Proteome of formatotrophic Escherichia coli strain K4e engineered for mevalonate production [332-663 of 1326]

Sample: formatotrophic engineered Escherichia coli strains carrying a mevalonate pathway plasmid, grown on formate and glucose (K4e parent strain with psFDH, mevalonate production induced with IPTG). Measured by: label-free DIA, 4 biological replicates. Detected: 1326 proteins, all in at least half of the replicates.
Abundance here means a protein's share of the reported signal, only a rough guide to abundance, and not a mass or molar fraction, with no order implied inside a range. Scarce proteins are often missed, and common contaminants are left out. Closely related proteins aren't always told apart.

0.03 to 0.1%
gene,name
acuI,Probable acrylyl-CoA reductase AcuI
aidB,Putative acyl-CoA dehydrogenase AidB
argD,Acetylornithine/succinyldiaminopimelate aminotransferase
argI,Ornithine carbamoyltransferase chain I
argS,Arginine--tRNA ligase
aroG,"Phospho-2-dehydro-3-deoxyheptonate aldolase, Phe-sensitive"
artI,Putative ABC transporter arginine-binding protein 2
aspA,Aspartate ammonia-lyase
atpF,ATP synthase subunit b
atpH,ATP synthase subunit delta
bamC,Outer membrane protein assembly factor BamC
btuE,Vitamin B12 transport periplasmic protein BtuE
can,Carbonic anhydrase 2
cpxR,Transcriptional regulatory protein CpxR
cspA,Cold shock protein CspA
dacA,D-alanyl-D-alanine carboxypeptidase DacA
dapA,4-hydroxy-tetrahydrodipicolinate synthase
dcyD,D-cysteine desulfhydrase
dhaK,"PTS-dependent dihydroxyacetone kinase, dihydroxyacetone-binding subunit DhaK"
dkgA,"2,5-diketo-D-gluconic acid reductase A"
dksA,RNA polymerase-binding transcription factor DksA
dnaJ,Chaperone protein DnaJ
eda,KHG/KDPG aldolase
efp,Elongation factor P
fabD,Malonyl CoA-acyl carrier protein transacylase
fabF,3-oxoacyl-[acyl-carrier-protein] synthase 2
fdsB,NAD-dependent formate dehydrogenase beta subunit
ffh,Signal recognition particle protein
folE,GTP cyclohydrolase 1
ftsY,Signal recognition particle receptor FtsY
ftsZ,Cell division protein FtsZ
fumA,"Fumarate hydratase class I, aerobic"
fumC,Fumarate hydratase class II
fur,Ferric uptake regulation protein
galU,UTP--glucose-1-phosphate uridylyltransferase
gatB,Galactitol-specific phosphotransferase enzyme IIB component
gcd,Quinoprotein glucose dehydrogenase
ghrB,Glyoxylate/hydroxypyruvate reductase B
glgC,Glucose-1-phosphate adenylyltransferase
glk,Glucokinase
glpK,Glycerol kinase
gor,Glutathione reductase
greA,Transcription elongation factor GreA
grxD,Glutaredoxin-4
gshB,Glutathione synthetase
hisD,Histidinol dehydrogenase
hisG,ATP phosphoribosyltransferase
hisJ,Histidine-binding periplasmic protein
hldE,Bifunctional protein HldE
ilvI,Acetolactate synthase isozyme 3 large subunit
infC,Translation initiation factor IF-3
lepA,Elongation factor 4
leuD,3-isopropylmalate dehydratase small subunit
lpp,Major outer membrane lipoprotein Lpp
lptD,LPS-assembly protein LptD
luxS,S-ribosylhomocysteine lyase
map,Methionine aminopeptidase
mdoG,Glucans biosynthesis protein G
metC,Cystathionine beta-lyase MetC
metH,Methionine synthase
mfd,Transcription-repair-coupling factor
mglB,D-galactose-binding periplasmic protein
mlaC,Probable phospholipid-binding protein MlaC
mscS,Small-conductance mechanosensitive channel
msrA,Peptide methionine sulfoxide reductase MsrA
mtlA,PTS system mannitol-specific EIICBA component
mtlD,Mannitol-1-phosphate 5-dehydrogenase
mtnN,5'-methylthioadenosine/S-adenosylhomocysteine nucleosidase
nfuA,Fe/S biogenesis protein NfuA
nusG,Transcription termination/antitermination protein NusG
otsA,"Alpha,alpha-trehalose-phosphate synthase"
pepA,Cytosol aminopeptidase
pepP,Xaa-Pro aminopeptidase
pepQ,Xaa-Pro dipeptidase
pgl,6-phosphogluconolactonase
pheS,Phenylalanine--tRNA ligase alpha subunit
phoP,Transcriptional regulatory protein PhoP
polA,DNA polymerase I
ppiD,Peptidyl-prolyl cis-trans isomerase D
proA,Gamma-glutamyl phosphate reductase
psd,Phosphatidylserine decarboxylase proenzyme
ptsG,PTS system glucose-specific EIICB component
ptsH,Phosphocarrier protein HPr
purH,Bifunctional purine biosynthesis protein PurH
purM,Phosphoribosylformylglycinamidine cyclo-ligase
pyrC,Dihydroorotase
pyrI,Aspartate carbamoyltransferase regulatory chain
ribE,"6,7-dimethyl-8-ribityllumazine synthase"
rob,Right origin-binding protein
rodZ,Cytoskeleton protein RodZ
rpiA,Ribose-5-phosphate isomerase A
rpmB,50S ribosomal protein L28
rpmD,50S ribosomal protein L30
rpmE,50S ribosomal protein L31
rpsP,30S ribosomal protein S16
rpsQ,30S ribosomal protein S17
rpsU,30S ribosomal protein S21
secD,Protein translocase subunit SecD
selD,"Selenide, water dikinase"
skp,Chaperone protein Skp
speA,Biosynthetic arginine decarboxylase
sseA,3-mercaptopyruvate sulfurtransferase
tas,Protein tas
thiD,Hydroxymethylpyrimidine/phosphomethylpyrimidine kinase
thrC,Threonine synthase
tnaA,Tryptophanase
tolB,Protein TolB
treA,Periplasmic trehalase
trxA,Thioredoxin-1
tyrS,Tyrosine--tRNA ligase
ulaE,L-ribulose-5-phosphate 3-epimerase UlaE
upp,Uracil phosphoribosyltransferase
uspE,Universal stress protein E
uvrA,UvrABC system protein A
ybeD,UPF0250 protein YbeD
ybeL,Uncharacterized protein YbeL
ybiB,Uncharacterized protein YbiB
ybiS,"Probable L,D-transpeptidase YbiS"
yccU,Uncharacterized protein YccU
ycfD,50S ribosomal protein L16 arginine hydroxylase
ycfP,UPF0227 protein YcfP
yciO,Uncharacterized protein YciO
ydbC,Putative oxidoreductase YdbC
ydcL,Uncharacterized lipoprotein YdcL
ydcS,Putative ABC transporter periplasmic-binding protein YdcS
ydhF,Oxidoreductase YdhF
ydiJ,Uncharacterized protein YdiJ
yedP,Putative mannosyl-3-phosphoglycerate phosphatase
yeeZ,Protein YeeZ
yfcH,Epimerase family protein YfcH
ygiN,Probable quinol monooxygenase YgiN
yibF,Uncharacterized GST-like protein YibF
yicC,UPF0701 protein YicC
yqjG,Glutathionyl-hydroquinone reductase YqjG
zapB,Cell division protein ZapB

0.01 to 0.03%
gene,name
accC,Biotin carboxylase
acrA,Multidrug efflux pump subunit AcrA
acrB,Multidrug efflux pump subunit AcrB
argB,Acetylglutamate kinase
artJ,ABC transporter arginine-binding protein 1
asnB,Asparagine synthetase B [glutamine-hydrolyzing]
bamB,Outer membrane protein assembly factor BamB
bamD,Outer membrane protein assembly factor BamD
bcp,Putative peroxiredoxin bcp
bepA,Beta-barrel assembly-enhancing protease
bglA,6-phospho-beta-glucosidase BglA
carA,Carbamoyl-phosphate synthase small chain
cdd,Cytidine deaminase
clpX,ATP-dependent Clp protease ATP-binding subunit ClpX
coaBC,Coenzyme A biosynthesis bifunctional protein CoaBC
corA,Magnesium transport protein CorA
cyoA,Cytochrome bo(3) ubiquinol oxidase subunit 2
cyoB,Cytochrome bo(3) ubiquinol oxidase subunit 1
cysE,Serine acetyltransferase
cysJ,Sulfite reductase
cysQ,"3'(2'),5'-bisphosphate nucleotidase CysQ"
cysS,Cysteine--tRNA ligase
dadA,D-amino acid dehydrogenase small subunit
dcp,Peptidyl-dipeptidase dcp
dcrB,Protein DcrB
ddlA,D-alanine--D-alanine ligase A
degP,Periplasmic serine endoprotease DegP
degQ,Periplasmic pH-dependent serine endoprotease DegQ
deoA,Thymidine phosphorylase
der,
dkgB,"2,5-diketo-D-gluconic acid reductase B"
dppD,Dipeptide transport ATP-binding protein DppD
dppF,Dipeptide transport ATP-binding protein DppF
dsbA,Thiol:disulfide interchange protein DsbA
dxs,1-deoxy-D-xylulose-5-phosphate synthase
elaB,Protein ElaB
engB,Probable GTP-binding protein EngB
fabZ,3-hydroxyacyl-[acyl-carrier-protein] dehydratase FabZ
fbp,"Fructose-1,6-bisphosphatase class 1"
fic,Probable adenosine monophosphate-protein transferase fic
fldA,Flavodoxin-1
frmA,S-(hydroxymethyl)glutathione dehydrogenase
galM,Aldose 1-epimerase
glgA,Glycogen synthase
glgB,"1,4-alpha-glucan branching enzyme GlgB"
glgP,Glycogen phosphorylase
glmS,Glutamine--fructose-6-phosphate aminotransferase [isomerizing]
glnB,Nitrogen regulatory protein P-II 1
gpmI,"2,3-bisphosphoglycerate-independent phosphoglycerate mutase"
grcA,Autonomous glycyl radical cofactor
hdhA,7-alpha-hydroxysteroid dehydrogenase
hemB,Delta-aminolevulinic acid dehydratase
hemE,Uroporphyrinogen decarboxylase
hemL,"Glutamate-1-semialdehyde 2,1-aminomutase"
hemX,Putative uroporphyrinogen-III C-methyltransferase
hflX,
hinT,HIT-like protein HinT
hisB,Histidine biosynthesis bifunctional protein HisB
hisC,Histidinol-phosphate aminotransferase
hpt,Hypoxanthine phosphoribosyltransferase
hslO,33 kDa chaperonin
hslV,ATP-dependent protease subunit HslV
ibpA,Small heat shock protein IbpA
ilvD,Dihydroxy-acid dehydratase
ilvN,Acetolactate synthase isozyme 1 small subunit
infA,Translation initiation factor IF-1
iscU,Iron-sulfur cluster assembly scaffold protein IscU
ispG,4-hydroxy-3-methylbut-2-en-1-yl diphosphate synthase
ivy,Inhibitor of vertebrate lysozyme
kdgR,Transcriptional regulator KdgR
kdsA,2-dehydro-3-deoxyphosphooctonate aldolase
kdsB,3-deoxy-manno-octulosonate cytidylyltransferase
lamB,Maltoporin
livK,Leucine-specific-binding protein
lolB,Outer-membrane lipoprotein LolB
lpoA,Penicillin-binding protein activator LpoA
lptB,Lipopolysaccharide export system ATP-binding protein LptB
lpxA,Acyl-[acyl-carrier-protein]--UDP-N-acetylglucosamine O-acyltransferase
lsrF,Uncharacterized aldolase LsrF
lysC,Lysine-sensitive aspartokinase 3
maeA,NAD-dependent malic enzyme
malE,Maltose-binding periplasmic protein
manA,Mannose-6-phosphate isomerase
manZ,Mannose permease IID component
mdoD,Glucans biosynthesis protein D
mdoH,Glucans biosynthesis glucosyltransferase H
mdtE,Multidrug resistance protein MdtE
menB,"1,4-Dihydroxy-2-naphthoyl-CoA synthase"
metA,Homoserine O-succinyltransferase
metB,Cystathionine gamma-synthase
metL,Bifunctional aspartokinase/homoserine dehydrogenase 2
metN,Methionine import ATP-binding protein MetN
mgsA,Methylglyoxal synthase
mgtA,"Magnesium-transporting ATPase, P-type 1"
minE,Cell division topological specificity factor
mlaA,Probable phospholipid-binding lipoprotein MlaA
msyB,Acidic protein MsyB
murA,UDP-N-acetylglucosamine 1-carboxyvinyltransferase
ndh,NADH dehydrogenase
ndk,Nucleoside diphosphate kinase
nfnB,Oxygen-insensitive NAD(P)H nitroreductase
nlpA,Lipoprotein 28
nrdA,Ribonucleoside-diphosphate reductase 1 subunit alpha
nrdR,Transcriptional repressor NrdR
nuoF,NADH-quinone oxidoreductase subunit F
nusB,N utilization substance protein B
obgE,
osmF,Putative osmoprotectant uptake system substrate-binding protein OsmF
pdxB,Erythronate-4-phosphate dehydrogenase
pdxJ,Pyridoxine 5'-phosphate synthase
pepT,Peptidase T
pfkB,6-phosphofructokinase isozyme 2
phnB,Protein PhnB
prfC,Peptide chain release factor 3
prmB,50S ribosomal protein L3 glutamine methyltransferase
proQ,ProP effector
prpD,2-methylcitrate dehydratase
prr,Gamma-aminobutyraldehyde dehydrogenase
pspA,Phage shock protein A
pssA,CDP-diacylglycerol--serine O-phosphatidyltransferase
ptsP,Phosphoenolpyruvate-protein phosphotransferase PtsP
pyrG,CTP synthase
qmcA,Protein QmcA
raiA,Ribosome-associated inhibitor A
rapA,RNA polymerase-associated protein RapA
rbfA,Ribosome-binding factor A
rcsB,Transcriptional regulatory protein RcsB
ribC,Riboflavin synthase
rnb,Exoribonuclease 2
rnr,Ribonuclease R
rpe,Ribulose-phosphate 3-epimerase
rpmA,50S ribosomal protein L27
rpoZ,DNA-directed RNA polymerase subunit omega
rpsN,30S ribosomal protein S14
rsmH,Ribosomal RNA small subunit methyltransferase H
secB,Protein-export protein SecB
selB,Selenocysteine-specific elongation factor
slt,Soluble lytic murein transglycosylase
sodC,Superoxide dismutase
speB,Agmatinase
srmB,ATP-dependent RNA helicase SrmB
ssb,Single-stranded DNA-binding protein
sstT,Serine/threonine transporter SstT
sthA,Soluble pyridine nucleotide transhydrogenase
thiC,Phosphomethylpyrimidine synthase
thiE,Thiamine-phosphate synthase
trpA,Tryptophan synthase alpha chain
trpB,Tryptophan synthase beta chain
trpS,Tryptophan--tRNA ligase
trxB,Thioredoxin reductase
tsx,Nucleoside-specific channel-forming protein tsx
ubiE,Ubiquinone/menaquinone biosynthesis C-methyltransferase UbiE
ubiF,"2-octaprenyl-3-methyl-6-methoxy-1,4-benzoquinol hydroxylase"
ucpA,Oxidoreductase UcpA
ushA,Protein UshA
uxuA,Mannonate dehydratase
xseB,Exodeoxyribonuclease 7 small subunit
yajC,UPF0092 membrane protein YajC
yajG,Uncharacterized lipoprotein YajG
ybaA,Uncharacterized protein YbaA
ybaB,Nucleoid-associated protein YbaB
ybbN,Uncharacterized protein YbbN
ybgI,Putative GTP cyclohydrolase 1 type 2
ybhC,Putative acyl-CoA thioester hydrolase YbhC
ybiC,Uncharacterized oxidoreductase YbiC
ybiT,Uncharacterized ABC transporter ATP-binding protein YbiT
ycbX,Uncharacterized protein YcbX
yccJ,Uncharacterized protein YccJ
yceF,Maf-like protein YceF
ychN,Protein YchN
ydcF,Protein YdcF
ydcJ,Uncharacterized protein YdcJ
ydgJ,Uncharacterized oxidoreductase YdgJ
ydiH,Uncharacterized protein YdiH
yeaY,Uncharacterized lipoprotein YeaY
yebC,Probable transcriptional regulatory protein YebC
yebV,Uncharacterized protein YebV
yecA,Uncharacterized protein YecA
yegP,UPF0339 protein YegP
yejK,Nucleoid-associated protein YejK
yfhM,Uncharacterized lipoprotein YfhM
yfiF,Uncharacterized tRNA/rRNA methyltransferase YfiF
ygaM,Uncharacterized protein YgaM
yggX,Probable Fe(2+)-trafficking protein
yhbJ,UPF0042 nucleotide-binding protein YhbJ
yhbY,RNA-binding protein YhbY
yhhW,"Quercetin 2,3-dioxygenase"
yhiI,Uncharacterized protein YhiI
yhjJ,Protein YhjJ
yiaF,Uncharacterized protein YiaF
yibT,Uncharacterized protein YibT
yieF,Uncharacterized protein YieF
yjgA,UPF0307 protein YjgA
yncE,Uncharacterized protein YncE
yniA,Uncharacterized protein YniA
yqiC,Uncharacterized protein YqiC
yraP,Uncharacterized protein YraP